F1MZ96 – Ig-like domain-containing protein, Bos taurus

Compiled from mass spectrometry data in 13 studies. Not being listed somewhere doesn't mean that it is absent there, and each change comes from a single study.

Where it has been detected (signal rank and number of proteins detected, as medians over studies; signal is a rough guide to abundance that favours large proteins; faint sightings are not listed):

• blood plasma  #18 of 220 (2 studies, 14 to 21)
• kefir (microbial community with Bos taurus)  #32 of 390 (1 study)
• testis  #170 of 4400 (1 study)
• vitreous humor  #90 of 1200 (1 study)
• milk  #46 of 280 (2 studies, 24 to 69)
• corpus luteum  #120 of 1700 (1 study)
• anterior pituitary  #510 of 3800 (1 study)
• skeletal muscle  #430 of 940 (1 study)

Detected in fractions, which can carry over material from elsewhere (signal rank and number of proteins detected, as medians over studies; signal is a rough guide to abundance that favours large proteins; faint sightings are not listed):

• milk, extracellular vesicles  #17 of 490 (1 study)
• uterine fluid, extracellular vesicles  #120 of 1600 (2 studies, 28 to 200)
• vitreous humor, extracellular vesicles  #190 of 970 (1 study)
• heart, mitochondria  #1000 of 3500 (1 study)

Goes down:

• corpus luteum of German Fleckvieh dairy cows; estrous cycle day 8-12 vs day 5-7: 1.9× (n=8)